Title: Mus musculus Transient receptor potential cation channel subfamily V member 1 (Trpv1)

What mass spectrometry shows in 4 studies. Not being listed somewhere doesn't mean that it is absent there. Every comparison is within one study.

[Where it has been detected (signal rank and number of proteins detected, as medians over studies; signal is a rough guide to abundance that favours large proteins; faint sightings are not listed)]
- dorsal root ganglion: rank 4100 of 7900 (3 studies, 1400 to 4300)
- spinal cord: rank 4500 of 6900 (1 study)

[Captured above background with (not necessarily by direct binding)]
- Advillin-Cre TurboID vs Cre-negative control, both given biotin water [streptavidin pull-downs from L3-L5 dorsal root ganglia of adult mice fed biotin water]: 11× (n=8)
- Advillin-Cre TurboID vs Cre-negative control, both given biotin water [streptavidin pull-downs from plantar paw skin of adult mice fed biotin water]: quantified only in TurboID peripheral terminals (n=9)

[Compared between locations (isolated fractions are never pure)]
- dorsal spinal cord vs dorsal root ganglia [Mus musculus]: 1.6× lower (n=6)